Cricetulus griseus I79_014816 Poly(RC)-binding protein 2

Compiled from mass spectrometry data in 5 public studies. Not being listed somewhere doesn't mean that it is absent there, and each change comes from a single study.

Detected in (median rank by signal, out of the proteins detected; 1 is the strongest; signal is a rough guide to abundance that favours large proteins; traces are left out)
* CHO-K1 cells: no. 730 of 4400 (3 studies, 280 to 800)
* CHO-K1GS cells: no. 1400 of 4700 (1 study)

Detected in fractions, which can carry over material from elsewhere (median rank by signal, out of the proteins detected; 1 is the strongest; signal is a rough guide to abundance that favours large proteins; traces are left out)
* CHO cells, subcellular fractions pooled: no. 260 of 4600 (1 study)
* CHO cells, culture medium: no. 190 of 1400 (1 study)